VWA5B1, von Willebrand factor A domain-containing protein 5B1, Homo sapiens [Q5TIE3]

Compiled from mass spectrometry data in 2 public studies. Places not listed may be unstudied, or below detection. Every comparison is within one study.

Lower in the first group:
• human RPE1 cells arrested in G1 with palbociclib | palbociclib alone (enlarged) vs palbociclib plus Torin1 for 6 days | 1.4x (n=3)

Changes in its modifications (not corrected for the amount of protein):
• S659 phosphorylation (Q5TIE3): human ML-1 cells | 10% serum (10 min) vs untreated | 5.1x higher (n=4)
• S700 phosphorylation (Q5TIE3): human ML-1 cells | 10% serum (10 min) vs untreated | 7.1x lower (n=4)